KANK3 (KN motif and ankyrin repeat domains 3) in Bos taurus

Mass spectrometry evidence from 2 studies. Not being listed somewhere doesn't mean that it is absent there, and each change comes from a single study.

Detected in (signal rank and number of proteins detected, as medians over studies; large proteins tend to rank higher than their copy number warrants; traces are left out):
• kidney	#2800 of 5200 (1 study)

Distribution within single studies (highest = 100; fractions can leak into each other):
• endometrium decellularized extracellular matrix 100, oviduct decellularized extracellular matrix 54, ovarian medulla decellularized extracellular matrix 24, ovarian cortex decellularized extracellular matrix 19

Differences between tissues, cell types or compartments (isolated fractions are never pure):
• endometrium vs oviduct, in Bos taurus decellularized extracellular matrix: 1.9× higher (n=10)